# DNA topoisomerase I (TOP1), Sus scrofa

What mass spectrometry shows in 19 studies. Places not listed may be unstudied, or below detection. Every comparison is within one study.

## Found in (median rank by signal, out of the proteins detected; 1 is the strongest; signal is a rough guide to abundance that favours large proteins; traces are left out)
- granulosa cells; #380 of 3700 (2 studies, 75 to 690)
- anterior pituitary cells; #540 of 6400 (1 study)
- distal colon; #510 of 3200 (1 study)
- ileum; #570 of 3300 (1 study)
- proximal colon; #610 of 3500 (1 study)
- pancreatic ductal organoids; #940 of 8300 (1 study)
- cecum; #640 of 3500 (1 study)
- peripheral blood mononuclear cells; #580 of 2800 (1 study)
- jejunum; #690 of 3500 (1 study)
- IPEC-J2 cells; #700 of 2000 (1 study)
- duodenum; #920 of 3500 (1 study)
- pituitary gland; #1300 of 6400 (1 study)
- airway leukocytes; #840 of 2400 (1 study)
- stomach pylorus; #1000 of 3000 (1 study)
- endometrium; #1300 of 5100 (1 study)
- IPEC-J2 cells (Sus scrofa with Salmonella enterica); #850 of 2100 (1 study)
- pancreas; #1500 of 6500 (2 studies, 1500 to 1600)
- lung; #1600 of 6100 (1 study)
- stomach fundus; #1000 of 2400 (1 study)
- liver; #1600 of 5600 (1 study)
- kidney; #1600 of 3300 (1 study)
- lung; #2400 of 4600 (1 study)
- left ventricle; #2600 of 5000 (1 study)
- right ventricle; #2600 of 5000 (1 study)
- right atrium; #2700 of 5200 (1 study)
- left atrium; #2800 of 5200 (1 study)
- caudate nucleus; #3500 of 5100 (1 study)

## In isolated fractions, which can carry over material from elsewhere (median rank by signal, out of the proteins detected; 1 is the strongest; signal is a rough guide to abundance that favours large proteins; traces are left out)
- blood plasma, depleted of abundant proteins; #80 of 1100 (1 study)